Effect of growth at 37 °C versus 30 °C on metabolites of wild-type Saccharomyces cerevisiae

Wild-type budding yeast were grown to logarithmic phase on glycerol–ethanol medium, where energy comes from respiration, at either 30 °C or 37 °C. The higher temperature is a mild, sustained heat stress for this species. Metabolites were profiled by gas chromatography–mass spectrometry.

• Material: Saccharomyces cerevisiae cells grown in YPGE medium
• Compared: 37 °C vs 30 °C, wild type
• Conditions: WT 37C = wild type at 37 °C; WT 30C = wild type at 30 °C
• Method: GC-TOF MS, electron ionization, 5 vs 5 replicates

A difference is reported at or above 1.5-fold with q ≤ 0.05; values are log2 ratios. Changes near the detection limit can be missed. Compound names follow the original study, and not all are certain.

Of 129 compounds tested, 1 was higher and 3 lower in “WT 37C” than in “WT 30C”.

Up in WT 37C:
metabolite,log2 ratio,consistent replicates
2-Hydroxyglutaric acid,+1.1,5/5

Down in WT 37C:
metabolite,log2 ratio,consistent replicates
Allothreonine,-2.8,5/5
Orotic acid,-2.3,5/5
N-Methylalanine,-1.2,5/5

Few metabolites shift, and the orotic acid and 2-hydroxyglutaric acid changes are shared by autophagy-deficient cells grown at the same temperatures. The strongest fall is in allothreonine, followed by orotic acid, an intermediate of de novo pyrimidine synthesis, while 2-hydroxyglutaric acid rises.